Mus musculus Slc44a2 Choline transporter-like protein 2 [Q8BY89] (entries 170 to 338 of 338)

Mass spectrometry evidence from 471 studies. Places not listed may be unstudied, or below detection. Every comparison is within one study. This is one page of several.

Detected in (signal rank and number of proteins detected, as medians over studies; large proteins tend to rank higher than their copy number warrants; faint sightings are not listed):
  sublingual gland; no. 2500 of 3900 (1 study)
  spleen T cells; no. 2300 of 3300 (1 study)
  spinal cord stem cell cultures; no. 2800 of 4900 (1 study)
  forepaw; no. 2400 of 3500 (1 study)
  LLC cells; no. 3000 of 5500 (1 study)
  mIMCD3 cells; no. 3000 of 5400 (1 study)
  intestine; no. 3600 of 7800 (2 studies, 3300 to 4000)
  LM3 cells; no. 3200 of 5800 (1 study)
  spinal cord neural stem cells; no. 3100 of 5400 (1 study)
  mini-oocytes; no. 3300 of 6000 (1 study)
  pancreas; no. 3700 of 7400 (2 studies, 3400 to 3900)
  bone marrow-derived macrophages; no. 3400 of 6300 (6 studies, 2200 to 4100)
  Th2 cells; no. 3600 of 7200 (2 studies, 2700 to 4600)
  submandibular gland; no. 2700 of 3900 (1 study)
  primary neurons; no. 4200 of 9200 (1 study)
  colon epithelial cells; no. 3600 of 6800 (3 studies, 2300 to 4000)
  activated splenocytes; no. 3100 of 5000 (1 study)
  hepatocytes; no. 3400 of 5900 (2 studies, 2100 to 4600)
  embryonic stem cells; no. 3400 of 5700 (4 studies, 2700 to 3800)
  colon epithelium (Mus musculus with Citrobacter rodentium); no. 3600 of 6300 (1 study)
  NIH-3T3 cells; no. 3100 of 4600 (2 studies, 2900 to 3200)
  RAW264.7 cells; no. 3400 of 5700 (2 studies, 3300 to 3600)
  pancreatic islets; no. 3400 of 5700 (2 studies, 3100 to 3700)
  blood progenitor cells; no. 4200 of 8300 (1 study)
  MH22a cells; no. 3700 of 6300 (1 study)
  immortalized bone marrow-derived macrophages; no. 3700 of 6300 (1 study)
  round spermatids; no. 3400 of 5200 (1 study)
  embryo head; no. 4100 of 7400 (1 study)
  liver; no. 3900 of 6500 (25 studies, middle half 3400 to 4300)
  N9 microglia; no. 3900 of 6300 (1 study)
  small cell lung cancer cells; no. 3800 of 5700 (1 study)
  forebrain; no. 4500 of 7600 (1 study)
  hippocampal graft (Homo sapiens with Mus musculus); no. 4500 of 7600 (1 study)
  pluripotent stem cells; no. 4300 of 7000 (1 study)
  somites; no. 4600 of 7500 (1 study)
  anterior presomitic mesoderm; no. 4700 of 7500 (1 study)
  posterior presomitic mesoderm; no. 4700 of 7400 (1 study)
  small intestine; no. 4600 of 6900 (1 study)
  mammary xenograft tumor (Homo sapiens with Mus musculus); no. 5200 of 8100 (1 study)

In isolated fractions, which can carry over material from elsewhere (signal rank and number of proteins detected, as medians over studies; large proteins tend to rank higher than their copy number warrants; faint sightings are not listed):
  M1 myeloid leukemia cells, cell surface; no. 16 of 800 (1 study)
  T-cell blasts, T-cell immunological synaptosomes; no. 57 of 3300 (1 study)
  embryonic fibroblasts, cell surface; no. 25 of 570 (1 study)
  induced regulatory T cells, cell surface; no. 81 of 2400 (1 study)
  testis, extracellular vesicles; no. 38 of 500 (1 study)
  4T1 cells, small extracellular vesicles; no. 100 of 3300 (2 studies, 79 to 120)
  T-cell blasts, exosomes; no. 100 of 3100 (1 study)
  lung, extracellular vesicles; no. 120 of 2600 (1 study)
  cytotoxic T cells, extracellular vesicles; no. 78 of 1100 (2 studies, 77 to 78)
  dermal microvascular endothelial cells, extracellular vesicles; no. 200 of 3300 (1 study)
  brain endothelial cells, extracellular vesicles; no. 250 of 4900 (1 study)
  placenta, extracellular vesicles; no. 150 of 1200 (1 study)
  T cells, extracellular vesicles; no. 130 of 620 (1 study)
  splenic dendritic cells, plasma membrane; no. 230 of 1400 (1 study)
  bone marrow, membranes; no. 610 of 8500 (1 study)
  embryonic stem cells, cell surface; no. 220 of 1000 (1 study)
  lung, integral membranes; no. 330 of 2200 (1 study)
  brain, extracellular vesicles; no. 380 of 2500 (2 studies, 370 to 390)
  spleen, integral membranes; no. 390 of 2200 (1 study)
  sciatic nerve, myelin; no. 260 of 1000 (1 study)
  C2C12 cells, cytoplasm; no. 720 of 6900 (1 study)
  bone marrow-derived macrophages, phagosomes; no. 460 of 2100 (1 study)
  small intestinal epithelial cells, membranes; no. 900 of 6400 (1 study)
  lung, nuclear extract; no. 1000 of 7400 (1 study)
  urinary bladder, integral membranes; no. 540 of 1800 (1 study)
  hippocampus, synaptosomes; no. 900 of 5000 (3 studies, 500 to 1900)
  primary myoblasts, cytoplasm; no. 810 of 3800 (1 study)
  skeletal muscle, soluble fraction; no. 790 of 3100 (1 study)
  embryonic fibroblasts, membranes; no. 960 of 3700 (1 study)
  striatum, synaptosomes; no. 1400 of 7800 (1 study)
  heart left ventricle, soluble fraction; no. 1200 of 5500 (1 study)
  GT1-7 cells, light organelle pellet; no. 950 of 3500 (1 study)
  gastrocnemius muscle, soluble fraction; no. 1100 of 4300 (1 study)
  cerebral cortex, synaptoneurosomes; no. 1800 of 8600 (1 study)
  bone marrow, cytoplasm; no. 1700 of 7300 (1 study)
  cerebral cortex, synaptosomes; no. 1900 of 8100 (1 study)
  brain microvessels, microvascular fragments; no. 2000 of 9100 (1 study)

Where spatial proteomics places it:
  plasma membrane; E14TG2a cells

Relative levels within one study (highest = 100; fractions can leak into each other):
  brain 100, kidney 75, liver 54
  lung 100, thymus 13, spleen 8
  MII oocytes 100, late 2-cell embryo 81, 4-cell embryo 75, late 1-cell embryo 67, down to blastocyst 24
  microglia 100, cultured microglia 73, BV-2 cells 35
  brain 100, kidney 76, liver 33
  lung 100, spleen 64, brain 38, heart 31, down to large intestine 12
  sciatic nerve 100, dorsal root ganglion 57, dorsal spinal cord 30, paw skin 14
  fractions of neural stem cells: whole 100, cytosol 50, nucleus 43
  fractions of 4T1 cells: small extracellular vesicles 100, motile vesicles 83, large extracellular vesicles 17, blebbisomes 17, down to 2800 g pellet 16

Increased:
  trametinib plus nintedanib (3 days) vs untreated — secreted proteins in concentrated culture supernatant of mouse 9091 pancreatic cancer cells — quantified only in 9091 day 3 (n=3)
  trametinib plus nintedanib (7 days) vs untreated — secreted proteins in concentrated culture supernatant of mouse 9091 pancreatic cancer cells — quantified only in 9091 day 7 (n=3)
  rapamycin vs no rapamycin, both with anti-IgM + anti-CD40 + IL-4 — primary B cells from mouse lymph nodes, activated in culture — 1.9× (n=3)
  quizartinib (24 h) vs untreated — mouse Ba/F3 cells expressing FLT3-ITD with the insertion in the juxtamembrane domain — 1.9× (n=4)
  4 weeks vs 1 week of age — brain of C57BL/6J mice — 1.9× (n=9)
  Zbed6 knockout vs wild type — C2C12 mouse myoblast cells — 1.5×
  Igf2 GGCT motif deletion vs wild type — C2C12 mouse myoblast cell lysates — 1.5×
  CYLD-deficient vs wild-type, day 3 of reprogramming — mouse embryonic fibroblasts and early iPSC colonies during reprogramming with Yamanaka factors — 2.8× (n=3)
  CYLD-deficient vs wild-type, day 4 of reprogramming — mouse embryonic fibroblasts and early iPSC colonies during reprogramming with Yamanaka factors — 2× (n=3)
  muscle-specific Taz knockout vs wild type, both on high-fat control diet — gastrocnemius muscle of adult male mice — 1.7× (n=5)
  muscle-specific Taz knockout vs wild type, both on high-fat diet with fish oil — gastrocnemius muscle of adult male mice — 1.8× (n=4)
  Rbm20-R636Q homozygous (DCM) vs wild type, both given PBS — hearts of mice — 1.5× (n=4)
  Rbm20 P635L knock-in vs wild type — NP-40 soluble fraction of left ventricles of 14-17 week old mice — 1.8× (n=6)
  Rbm20 R636Q knock-in vs wild type — NP-40 soluble fraction of left ventricles of 14-17 week old mice — 1.7× (n=6)
  unilateral ureteral obstruction vs sham operation — kidney of adult mice — 4× (n=5)
  hepatocyte Tsc1 knockout with RagA GTP vs wild type — livers of adult female mice after 24 h fasting — 1.4× (n=4)
  advanced NASH (fibrotic) vs normal — liver of mice — 1.7× (n=8)
  fast food-mimicking diet vs low-fat diet, both at 22 °C for 24 weeks — liver of adult male mice — 1.6× (n=6)
  treadmill exercise training vs sedentary, both on a high-fat diet — liver of mice — 1.8× (n=8)
  poly(I:C) (10 µg/ml, 24 h) vs untrained — macrophages differentiated in culture from mouse Hoxb8 progenitors with M-CSF — 1.6× (n=4)
  day 21 vs day 7 of osteogenic differentiation — matrix vesicles isolated from extracellular matrix of MC3T3-E1 mouse osteoblast cultures — 2× (n=3)
  Mettl9 knockout vs wild type — neural stem cells differentiated in culture from mouse E14 embryonic stem cells — quantified only in Mettl9 KO (n=3)
  postnatal day 5 vs day 2 — oocytes isolated from mouse ovaries — quantified only in P5 (n=6)
  postnatal day 10 vs day 5 — oocytes isolated from mouse ovaries — 2.1× (n=6)
  postnatal day 15 vs day 10 — oocytes isolated from mouse ovaries — 1.6× (n=6)
  beta-cell Vps41 knockout vs floxed control — pancreatic islets of female mice — 1.7× (n=3)
  ERK inhibitor (24 h) vs DMSO — primary myoblasts isolated from mouse gastrocnemius muscle and expanded in culture — 1.6× (n=3)
  14-week-old vs 4-week-old females — sciatic nerve of C57BL/6J mice — 1.6× (n=3)
  4 weeks vs 1 week of age — spleen of C57BL/6J mice — 2.1× (n=10)
  Stra8-Cre Rnu11 (U11 snRNA) knockout vs control — testes of postnatal day 14 mice — 1.9× (n=3)

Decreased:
  obese vs lean mice, ultracentrifugation-isolated AdEVs — adipocyte-derived extracellular vesicles from epididymal white adipose tissue of male C57BL/6J mice, isolated by ultracentrifugation — 1.9× (n=4)
  LPS + IL-4 stimulation vs naive — primary B cells from mouse lymph nodes, activated in culture — 1.6× (n=3)
  activated vs naive — primary B cells from mouse lymph nodes — 1.8× (n=3)
  anti-CD40 + IL-4 (40 h) vs naive — B cells purified from lymph nodes of adult C57BL/6 mice — 2.2× (n=3)
  anti-IgM + anti-CD40 (40 h) vs naive — B cells purified from lymph nodes of adult C57BL/6 mice — 2.1× (n=3)
  anti-IgM + anti-CD40 + IL-4 (40 h) vs naive — B cells purified from lymph nodes of adult C57BL/6 mice — 2.3× (n=3)
  anti-IgM + IL-4 (40 h) vs naive — B cells purified from lymph nodes of adult C57BL/6 mice — 2.1× (n=3)
  blastocyst vs full-grown oocyte — blastocysts from C57BL/6J female x PWK/PhJ male mice, cultured in vitro from 8-cell embryos vs full-grown oocytes of C57BL/6J female mice — 31× (n=2)
  leukemia with heterozygous mutant IL7R vs control pro/pre-B cells — sorted CD45-intermediate B220-intermediate IgM-negative pro- and pre-B cell precursors from bone marrow of mice — 2.2× (n=3)
  insulin (10 nM, 6 h) vs untreated — conditioned serum-free medium of differentiated C2C12 myotubes — 1.8× (n=5)
  sorafenib vs DMSO — C2C12 mouse myotubes — 1.5× (n=3)
  Acly shRNA knockdown vs control — mouse C3H10T1/2 cells — 1.7× (n=3)
  CD3/CD28 activation for 24 h vs non-stimulated, empty vector — primary CD4+ T cells from mice transduced with an empty vector — 1.6× (n=4)
  CD3/CD28 activation for 48 h vs non-stimulated, empty vector — primary CD4+ T cells from mice transduced with an empty vector — 1.9× (n=4)
  CD3/CD28 stimulation for 48 h vs not stimulated, Foxk1 knockout — CD8+ T cells from wild-type mice — 1.6× (n=4)
  wild-type C. rodentium-attached cells (6 dpi) vs uninfected — EpCAM+ colonic epithelial cells sorted from distal colon of C57BL/6 mice — 1.5× (n=3)
  day 3 vs day 0 of reprogramming, wild-type — mouse embryonic fibroblasts and early iPSC colonies during reprogramming with Yamanaka factors — 4.2× (n=3)
  day 3 vs day 0 of reprogramming, CYLD-deficient — mouse embryonic fibroblasts and early iPSC colonies during reprogramming with Yamanaka factors — 1.9× (n=3)
  48 h vs 0 h — mouse embryonic stem cell-derived gastruloids — quantified only in 0 h (n=3)
  72 h vs 0 h — mouse embryonic stem cell-derived gastruloids — 1.7× (n=3)
  96 h vs 0 h — mouse embryonic stem cell-derived gastruloids — 1.6× (n=3)
  wild-type Citrobacter rodentium infection vs uninfected — intestinal epithelial cells isolated from the colon of mice — 1.7× (n=2)
  late 1-cell embryos vs MII oocytes — late 1-cell embryos of B6D2F1 mice vs metaphase II oocytes of B6D2F1 mice — 1.8× (n=2)
  high-fat diet vs normal chow diet — liver of mice — 2.6× (n=8)
  bleomycin vs saline, in Vcan heterozygous mice — lung tissue of mice — 1.6× (n=3)
  IL-4 vs untreated — cultured primary mouse mast cells — 2.4× (n=4)
  IL-4 and IL-33 vs untreated — cultured primary mouse mast cells — 2.4× (n=4)
  IgE, IL-4 and IL-33 vs untreated — cultured primary mouse mast cells — 1.9× (n=4)
  4F mini-oocytes (day 21) vs in vivo fully grown oocytes — oocyte-like cells (mini-oocytes) induced in culture from mouse embryonic stem cells vs fully grown oocytes collected from ovaries of mice — 3.3× (n=3)
  8F mini-oocytes (day 21) vs in vivo fully grown oocytes — oocyte-like cells (mini-oocytes) induced in culture from mouse embryonic stem cells vs fully grown oocytes collected from ovaries of mice — 3.9× (n=3)
  Erk1 R84S vs wild-type Erk1, day 3 — NIH3T3 mouse fibroblast stable clones expressing human Erk1 — 2× (n=3)
  24 h 2D culture of primary hepatocytes vs whole liver — primary hepatocytes isolated from liver of adult male C57BL/6NTac mice and 2D-cultured vs liver of adult male C57BL/6NTac mice — quantified only in Liver (n=8)
  Mov10l1 conditional knockout vs littermate control — testes of adult mice — 1.5× (n=5)
  5% protein vs 20% protein diet, both high-carbohydrate, wild type — white adipose tissue of mice — 1.5× (n=4)

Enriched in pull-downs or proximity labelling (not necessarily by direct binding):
  astrocyte TurboID endfoot pull-down vs tdTomato control pull-down, both LPS-injected — streptavidin pull-downs of biotinylated proteins from isolated cortical blood vessels of adult mice with astrocyte-specific AAV expression — quantified only in TurboID LPS (n=3)
  10 µM sterculic acid vs vehicle, both after 100 ng/mL LPS for 24 h — streptavidin pull-downs of biotin-tetrazine clicked proteins from mouse DC2.4 dendritic cells — 3.4× (n=3)

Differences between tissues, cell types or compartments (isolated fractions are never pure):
  big EVs vs small EVs — Mus musculus 4T1 cells — 5.1× lower (n=3)
  MoVes vs large EVs — extracellular vesicles from mouse 4T1 breast cancer cells — 4.2× higher (n=3)
  brain capillary fraction vs whole brain lysate — Mus musculus — 3× higher (n=4)
  dorsal spinal cord vs dorsal root ganglia — Mus musculus — 1.9× lower (n=6)
  kidney vs brain — Mus musculus — 1.3× lower (n=2)
  liver vs brain — Mus musculus — 1.9× lower (n=2)
  liver vs brain — Mus musculus — 3.1× lower (n=2)
  lung vs kidney — Mus musculus — quantified only in lung (n=3)
  lung vs liver, ZT10 — Mus musculus nuclear extract — quantified only in Lung ZT10 (n=3)
  mesangial cells vs endothelial cells — Mus musculus — 1.6× lower (n=5)
  nucleus vs whole cell input — mouse neural stem cells — 2× lower (n=4)
  pDC vs cDC1 — Mus musculus — 3.5× higher (n=4)
  TIS vs parental cell lysate — Mus musculus T-cell blasts — 84× higher (n=3)
  exosomes vs parental cell lysate — Mus musculus T-cell blasts — 66× higher (n=3)
  TIS vs parental cell lysate — Mus musculus T-cell blasts — 78× higher (n=3)
  exosomes vs parental cell lysate — Mus musculus T-cell blasts — 37× higher (n=3)